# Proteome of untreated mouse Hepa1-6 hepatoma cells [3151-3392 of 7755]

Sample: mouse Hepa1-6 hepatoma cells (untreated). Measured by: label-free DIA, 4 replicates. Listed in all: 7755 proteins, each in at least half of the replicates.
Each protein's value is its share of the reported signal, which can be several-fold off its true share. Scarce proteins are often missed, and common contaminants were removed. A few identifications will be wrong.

| symbol | name | abundance (ppm) |
| --- | --- | --- |
| Ift74 | Intraflagellar transport protein 74 homolog | 33 |
| Nsmce3 | Non-structural maintenance of chromosomes element 3 homolog | 33 |
| Calcoco1 | Calcium-binding and coiled-coil domain-containing protein 1 | 33 |
| Tbce | Tubulin-specific chaperone E | 33 |
| Chmp1a | Charged multivesicular body protein 1a | 33 |
| Ptrh1 | Probable peptidyl-tRNA hydrolase | 33 |
| Actr10 | Actin-related protein 10 | 33 |
| Sec23a | Protein transport protein Sec23A | 33 |
| Ppp4c | Serine/threonine-protein phosphatase 4 catalytic subunit | 33 |
| Abt1 | Activator of basal transcription 1 | 33 |
| Gnl3 | Guanine nucleotide-binding protein-like 3 | 33 |
| Srp54 | Signal recognition particle subunit SRP54 | 33 |
| Cwc25 | Pre-mRNA-splicing factor CWC25 homolog | 33 |
| Cip2a | Protein CIP2A | 33 |
| Mtx2 | Metaxin-2 | 33 |
| Reps2 | RalBP1-associated Eps domain-containing protein 2 | 33 |
| Fam114a1 | Protein Noxp20 | 32 |
| Ivd | Isovaleryl-CoA dehydrogenase, mitochondrial | 32 |
| Pcyt2 | Ethanolamine-phosphate cytidylyltransferase | 32 |
| Dbr1 | Lariat debranching enzyme | 32 |
| Clpx | ATP-dependent clpX-like chaperone, mitochondrial | 32 |
| Rabep2 | Rab GTPase-binding effector protein 2 | 32 |
| Alkbh5 | RNA demethylase ALKBH5 | 32 |
| Kdm3a | Lysine-specific demethylase 3A | 32 |
| Atl2 | Atlastin-2 | 32 |
| Adprs | ADP-ribosylhydrolase ARH3 | 32 |
| Tbk1 | Serine/threonine-protein kinase TBK1 | 32 |
| Zmat2 | Zinc finger matrin-type protein 2 | 32 |
| Aak1 | AP2-associated protein kinase 1 | 32 |
| Ddx54 | ATP-dependent RNA helicase DDX54 | 32 |
| Mrpl50 | Large ribosomal subunit protein mL50 | 32 |
| Etfbkmt | Electron transfer flavoprotein beta subunit lysine methyltransferase | 32 |
| Taco1 | Translational activator of cytochrome c oxidase 1 | 32 |
| Acad8 | Isobutyryl-CoA dehydrogenase, mitochondrial | 32 |
| Rufy1 | RUN and FYVE domain-containing protein 1 | 32 |
| Ripk1 | Receptor-interacting serine/threonine-protein kinase 1 | 32 |
| Grcc10 | Protein C10 | 32 |
| Mpc1 | Mitochondrial pyruvate carrier 1 | 32 |
| Abraxas2 | BRISC complex subunit Abraxas 2 | 32 |
| Gcat | 2-amino-3-ketobutyrate coenzyme A ligase, mitochondrial | 32 |
| Plekhf1 | Pleckstrin homology domain-containing family F member 1 | 32 |
| Ahctf1 | Protein ELYS | 32 |
| Nol11 | Nucleolar protein 11 | 32 |
| Ormdl2 | ORM1-like protein 2 | 32 |
| Dctn6 | Dynactin subunit 6 | 32 |
| Rfc4 | Replication factor C subunit 4 | 32 |
| Phldb2 | Pleckstrin homology-like domain family B member 2 | 32 |
| Lzic | Protein LZIC | 32 |
| Slc38a7 | Sodium-coupled neutral amino acid transporter 7 | 32 |
| Sfxn2 | Sideroflexin-2 | 32 |
| Ndrg2 | Protein NDRG2 | 32 |
| Atad2 | ATPase family AAA domain-containing protein 2 | 32 |
| Mvd | Diphosphomevalonate decarboxylase | 32 |
| Mrps26 | Small ribosomal subunit protein mS26 | 32 |
| Ank3 | Ankyrin-3 | 32 |
| Efl1 | Elongation factor-like GTPase 1 | 32 |
| Fads2 | Acyl-CoA 6-desaturase | 32 |
| Hspbap1 | HSPB1-associated protein 1 | 32 |
| Dcaf7 | DDB1- and CUL4-associated factor 7 | 32 |
| Itgb3 | Integrin beta-3 | 32 |
| Ptprj | Receptor-type tyrosine-protein phosphatase eta | 32 |
| Rnf20 | E3 ubiquitin-protein ligase BRE1A | 32 |
| N4bp1 | NEDD4-binding protein 1 | 32 |
| Atg4b | Cysteine protease ATG4B | 32 |
| Bod1 | Biorientation of chromosomes in cell division protein 1 | 32 |
| Kntc1 | Kinetochore-associated protein 1 | 32 |
| Mlkl | Mixed lineage kinase domain-like protein | 32 |
| Klhl26 | Kelch-like protein 26 | 32 |
| Raver1 | Ribonucleoprotein PTB-binding 1 | 32 |
| Mrps11 | Small ribosomal subunit protein uS11m | 32 |
| Daam1 | Disheveled-associated activator of morphogenesis 1 | 31 |
| Ugcg | Ceramide glucosyltransferase | 31 |
| Ndufb3 | NADH dehydrogenase [ubiquinone] 1 beta subcomplex subunit 3 | 31 |
| Smpd2 | Sphingomyelin phosphodiesterase 2 | 31 |
| Dpp9 | Dipeptidyl peptidase 9 | 31 |
| Kti12 | Protein KTI12 homolog | 31 |
| Tmem41b | Transmembrane protein 41B | 31 |
| Cfap20 | Cilia- and flagella-associated protein 20 | 31 |
| Commd2 | COMM domain-containing protein 2 | 31 |
| Rhbdf1 | Inactive rhomboid protein 1 | 31 |
| Ifi211 | Interferon-activable protein 211 | 31 |
| Kif4 | Chromosome-associated kinesin KIF4 | 31 |
| Oxnad1 | Oxidoreductase NAD-binding domain-containing protein 1 | 31 |
| Gxylt2 | Glucoside xylosyltransferase 2 | 31 |
| Eif4a2 | Eukaryotic initiation factor 4A-II | 31 |
| Mff | Mitochondrial fission factor | 31 |
| Cisd2 | CDGSH iron-sulfur domain-containing protein 2 | 31 |
| Gpaa1 | GPI-anchor transamidase component GPAA1 | 31 |
| Kdm2a | Lysine-specific demethylase 2A | 31 |
| Hmgcr | 3-hydroxy-3-methylglutaryl-coenzyme A reductase | 31 |
| Uap1 | UDP-N-acetylhexosamine pyrophosphorylase | 31 |
| Abcf3 | ATP-binding cassette sub-family F member 3 | 31 |
| Polr2b | DNA-directed RNA polymerase II subunit RPB2 | 31 |
| Nagk | N-acetyl-D-glucosamine kinase | 31 |
| Abl2 | Tyrosine-protein kinase ABL2 | 31 |
| Tcp11l2 | T-complex protein 11-like protein 2 | 31 |
| Snapin | SNARE-associated protein Snapin | 31 |
| Hexb | Beta-hexosaminidase subunit beta | 31 |
| Ube2j1 | Ubiquitin-conjugating enzyme E2 J1 | 31 |
| Mrpl14 | Large ribosomal subunit protein uL14m | 31 |
| Urgcp | Up-regulator of cell proliferation | 31 |
| Man2a1 | Alpha-mannosidase 2 | 31 |
| Ndufaf4 | NADH dehydrogenase [ubiquinone] 1 alpha subcomplex assembly factor 4 | 31 |
| Cyp51a1 | Lanosterol 14-alpha demethylase | 31 |
| Klc4 | Kinesin light chain 4 | 31 |
| Ppcs | Phosphopantothenate--cysteine ligase | 31 |
| Tab1 | TGF-beta-activated kinase 1 and MAP3K7-binding protein 1 | 31 |
| Cstf3 | Cleavage stimulation factor subunit 3 | 31 |
| Med12 | Mediator of RNA polymerase II transcription subunit 12 | 31 |
| Neo1 | Neogenin | 31 |
| Tecpr1 | Tectonin beta-propeller repeat-containing protein 1 | 31 |
| Zyx | Zyxin | 31 |
| Ubl4a | Ubiquitin-like protein 4A | 31 |
| Utp6 | U3 small nucleolar RNA-associated protein 6 homolog | 31 |
| Smn1 | Survival motor neuron protein | 31 |
| Hmmr | Hyaluronan mediated motility receptor | 31 |
| Taf8 | Transcription initiation factor TFIID subunit 8 | 31 |
| Slc39a7 | Zinc transporter SLC39A7 | 31 |
| Pgam5 | Serine/threonine-protein phosphatase PGAM5, mitochondrial | 31 |
| Impa2 | Inositol monophosphatase 2 | 31 |
| Mrpl3 | Large ribosomal subunit protein uL3m | 31 |
| Xpo4 | Exportin-4 | 31 |
| Cdk5 | Cyclin-dependent kinase 5 | 31 |
| Cdc16 | Cell division cycle protein 16 homolog | 31 |
| Rars2 | Probable arginine--tRNA ligase, mitochondrial | 31 |
| Polr2g | DNA-directed RNA polymerase II subunit RPB7 | 31 |
| Chka | Choline kinase alpha | 31 |
| Cpsf3 | Cleavage and polyadenylation specificity factor subunit 3 | 31 |
| Exoc7 | Exocyst complex component 7 | 31 |
| Slc16a1 | Monocarboxylate transporter 1 | 31 |
| Stxbp2 | Syntaxin-binding protein 2 | 31 |
| Synj2bp | Synaptojanin-2-binding protein | 31 |
| Dennd4c | DENN domain-containing protein 4C | 31 |
| Wdr55 | WD repeat-containing protein 55 | 31 |
| Pald1 | Paladin | 31 |
| Ilvbl | 2-hydroxyacyl-CoA lyase 2 | 31 |
| Bche | Cholinesterase | 31 |
| Abhd16a | Phosphatidylserine lipase ABHD16A | 31 |
| Fdx1 | Adrenodoxin, mitochondrial | 31 |
| Iscu | Iron-sulfur cluster assembly enzyme ISCU | 30 |
| Cyth2 | Cytohesin-2 | 30 |
| Aatf | Protein AATF | 30 |
| Mrps18b | Small ribosomal subunit protein mS40 | 30 |
| Fanci | Fanconi anemia group I protein homolog | 30 |
| Ly75 | Lymphocyte antigen 75 | 30 |
| Selenof | Selenoprotein F | 30 |
| Virma | Protein virilizer homolog | 30 |
| Larp4b | La-related protein 4B | 30 |
| Nmd3 | 60S ribosomal export protein NMD3 | 30 |
| Q3UE31 | Uncharacterized protein KIAA0930 homolog | 30 |
| Kif1b | Kinesin-like protein KIF1B | 30 |
| Cetn2 | Centrin-2 | 30 |
| Ssu72 | RNA polymerase II subunit A C-terminal domain phosphatase SSU72 | 30 |
| S100a1 | Protein S100-A1 | 30 |
| Cybc1 | Cytochrome b-245 chaperone 1 | 30 |
| Sdhaf2 | Succinate dehydrogenase assembly factor 2, mitochondrial | 30 |
| Commd6 | COMM domain-containing protein 6 | 30 |
| Scaf8 | SR-related and CTD-associated factor 8 | 30 |
| Sympk | Symplekin | 30 |
| Bnip3 | BCL2/adenovirus E1B 19 kDa protein-interacting protein 3 | 30 |
| Abhd11 | sn-1-specific diacylglycerol lipase ABHD11 | 30 |
| Paat | ATPase PAAT | 30 |
| Syap1 | Synapse-associated protein 1 | 30 |
| Ptprs | Receptor-type tyrosine-protein phosphatase S | 30 |
| Mgme1 | Mitochondrial genome maintenance exonuclease 1 | 30 |
| Ctbs | Di-N-acetylchitobiase | 30 |
| Dnajc11 | DnaJ homolog subfamily C member 11 | 30 |
| Wdr46 | WD repeat-containing protein 46 | 30 |
| Tyw1 | S-adenosyl-L-methionine-dependent tRNA 4-demethylwyosine synthase TYW1 | 30 |
| Rbms2 | RNA-binding motif, single-stranded-interacting protein 2 | 30 |
| Coq3 | Ubiquinone biosynthesis O-methyltransferase, mitochondrial | 30 |
| Lrrc40 | Leucine-rich repeat-containing protein 40 | 30 |
| Gtse1 | G2 and S phase-expressed protein 1 | 30 |
| Thoc7 | THO complex subunit 7 homolog | 30 |
| Aup1 | Lipid droplet-regulating VLDL assembly factor AUP1 | 30 |
| Thyn1 | Thymocyte nuclear protein 1 | 30 |
| Glb1 | Beta-galactosidase | 30 |
| Ttpal | Alpha-tocopherol transfer protein-like | 30 |
| Igfbp4 | Insulin-like growth factor-binding protein 4 | 30 |
| Lrrk1 | Leucine-rich repeat serine/threonine-protein kinase 1 | 30 |
| Papola | Poly(A) polymerase alpha | 30 |
| Rpia | Ribose-5-phosphate isomerase | 30 |
| Srpra | Signal recognition particle receptor subunit alpha | 30 |
| Serpinb8 | Serpin B8 | 30 |
| Gfer | FAD-linked sulfhydryl oxidase ALR | 30 |
| Sel1l | Protein sel-1 homolog 1 | 30 |
| Phactr4 | Phosphatase and actin regulator 4 | 30 |
| Nipbl | Nipped-B-like protein | 30 |
| Hccs | Holocytochrome c-type synthase | 30 |
| Foxk2 | Forkhead box protein K2 | 30 |
| Mrpl42 | Large ribosomal subunit protein mL42 | 30 |
| Dennd5b | DENN domain-containing protein 5B | 30 |
| Abr | Active breakpoint cluster region-related protein | 30 |
| Tp53rkb | EKC/KEOPS complex subunit Tp53rkb | 30 |
| Pole | DNA polymerase epsilon catalytic subunit A | 30 |
| Polr2c | DNA-directed RNA polymerase II subunit RPB3 | 30 |
| Mpi | Mannose-6-phosphate isomerase | 30 |
| Vps50 | Syndetin | 30 |
| Mpdu1 | Mannose-P-dolichol utilization defect 1 protein | 30 |
| Fnta | Protein farnesyltransferase/geranylgeranyltransferase type-1 subunit alpha | 30 |
| Tsc22d4 | TSC22 domain family protein 4 | 30 |
| Plekha7 | Pleckstrin homology domain-containing family A member 7 | 30 |
| Uqcc1 | Ubiquinol-cytochrome c reductase complex assembly factor 1 | 29 |
| Mettl26 | Methyltransferase-like 26 | 29 |
| Aldh16a1 | Aldehyde dehydrogenase family 16 member A1 | 29 |
| Uprt | Uracil phosphoribosyltransferase homolog | 29 |
| Lipa | Lysosomal acid lipase/cholesteryl ester hydrolase | 29 |
| Gorasp2 | Golgi reassembly-stacking protein 2 | 29 |
| QNG1 | Queuosine 5'-phosphate N-glycosylase/hydrolase | 29 |
| Sptlc1 | Serine palmitoyltransferase 1 | 29 |
| Rnf130 | E3 ubiquitin-protein ligase RNF130 | 29 |
| Ndufb6 | NADH dehydrogenase [ubiquinone] 1 beta subcomplex subunit 6 | 29 |
| Rbm22 | Pre-mRNA-splicing factor RBM22 | 29 |
| Itsn2 | Intersectin-2 | 29 |
| Nol10 | Nucleolar protein 10 | 29 |
| Uqcc2 | Ubiquinol-cytochrome c reductase complex assembly factor 2 | 29 |
| Ago2 | Protein argonaute-2 | 29 |
| Ncoa4 | Nuclear receptor coactivator 4 | 29 |
| Lyrm1 | LYR motif-containing protein 1 | 29 |
| Map2k6 | Dual specificity mitogen-activated protein kinase kinase 6 | 29 |
| Vma21 | Vacuolar ATPase assembly integral membrane protein Vma21 | 29 |
| Tax1bp1 | Tax1-binding protein 1 homolog | 29 |
| Arl4c | ADP-ribosylation factor-like protein 4C | 29 |
| Pold2 | DNA polymerase delta subunit 2 | 29 |
| Rab20 | Ras-related protein Rab-20 | 29 |
| Prkci | Protein kinase C iota type | 29 |
| Chac2 | Putative glutathione-specific gamma-glutamylcyclotransferase 2 | 29 |
| Wiz | Protein Wiz | 29 |
| Zbtb7b | Zinc finger and BTB domain-containing protein 7B | 29 |
| Rbm25 | RNA-binding protein 25 | 29 |
| Ndufb8 | NADH dehydrogenase [ubiquinone] 1 beta subcomplex subunit 8, mitochondrial | 29 |
| Gabpa | GA-binding protein alpha chain | 29 |
| Clca3a1 | Calcium-activated chloride channel regulator 3A-1 | 29 |
| Rab24 | Ras-related protein Rab-24 | 29 |
| Tmem65 | Transmembrane protein 65 | 29 |
| Armc10 | Armadillo repeat-containing protein 10 | 29 |
| Foxk1 | Forkhead box protein K1 | 29 |
| Timm10b | Mitochondrial import inner membrane translocase subunit Tim10 B | 29 |
| Efcab7 | EF-hand calcium-binding domain-containing protein 7 | 29 |
| Washc2 | WASH complex subunit 2 | 29 |
| Slc1a4 | Neutral amino acid transporter A | 29 |
| Phf23 | PHD finger protein 23 | 29 |